# Uncharacterized protein (PLEOSDRAFT_1089612), Pleurotus ostreatus

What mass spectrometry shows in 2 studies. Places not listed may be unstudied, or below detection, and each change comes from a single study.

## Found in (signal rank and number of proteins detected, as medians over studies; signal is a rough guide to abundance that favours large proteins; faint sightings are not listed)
cultured cells: no. 940 of 3500 (2 studies, 560 to 1300)

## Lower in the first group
xylose only vs glucose only as carbon source [Pleurotus ostreatus mycelium grown in submerged culture]: 2.1-fold (n=2)
30% glucose/70% xylose vs glucose only as carbon source [Pleurotus ostreatus mycelium grown in submerged culture]: 1.9-fold (n=2)